# IL1R1 – Interleukin-1 receptor type 1, Homo sapiens [P14778]

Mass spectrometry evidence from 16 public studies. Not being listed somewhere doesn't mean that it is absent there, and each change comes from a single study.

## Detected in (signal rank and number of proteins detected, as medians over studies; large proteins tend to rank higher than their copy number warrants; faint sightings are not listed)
- uterine fluid  rank 690 of 2400 (1 study)
- amniotic fluid  rank 880 of 1700 (2 studies, 750 to 1000)
- head and neck squamous cell carcinoma tumor  rank 3600 of 9200 (1 study)
- hepatic stellate cells  rank 3600 of 6400 (1 study)
- synovial fibroblasts  rank 3900 of 6000 (1 study)
- bone marrow mesenchymal stromal cells  rank 4000 of 5800 (1 study)

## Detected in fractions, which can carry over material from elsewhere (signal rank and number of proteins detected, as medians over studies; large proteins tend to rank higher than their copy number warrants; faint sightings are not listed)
- nasal epithelial cells, mucus  rank 880 of 4000 (1 study)
- bronchial epithelial cells, mucus  rank 1200 of 4000 (1 study)

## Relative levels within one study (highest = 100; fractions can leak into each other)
- BT-549 cells 100, HCC70 cells 91, HCC1569 cells 71, HCC1954 cells 50, down to LCC2 cells 27
- MDA-MB-453 cells 100, BT-549 cells 36, MDA-MB-468 cells 26, MDA-MB-231 cells 25, down to HCC1937 cells 21

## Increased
- term vs second trimester gestation, in extracellular vesicles isolated from human amniotic fluid: 2× (n=6)
- conversion into adipocyte-like cells vs non-converted fibroblasts, in normal human dermal fibroblasts cultured in vitro: 2.6× (n=6)
- tamoxifen-resistant (TAMR) cells with 4-hydroxytamoxifen vs parental cells in normal medium, in human MCF7 breast cancer cells: quantified only in TAMR (n=3)

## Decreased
- iPSC 201B7 vs parental dermal fibroblasts, in human induced pluripotent stem cells 201B7 vs human dermal fibroblasts HDF1388 in culture: quantified only in Fibroblasts (n=3)
- large cell neuroendocrine carcinoma vs adenocarcinoma, in early-stage non-small cell lung cancer tumours: 1.7× (n=10)
- IFN-γ (48 h) vs no IFN-γ, both with negative control siRNA, in human NCI-H1944 lung adenocarcinoma cells: 1.5× (n=3)

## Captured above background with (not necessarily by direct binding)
- anti-PD-L1 proximity biotinylation pull-down vs IgG1 isotype control, in streptavidin pull-downs of surface proximity-biotinylated proteins from human BLM melanoma cells: 4.4× (n=3)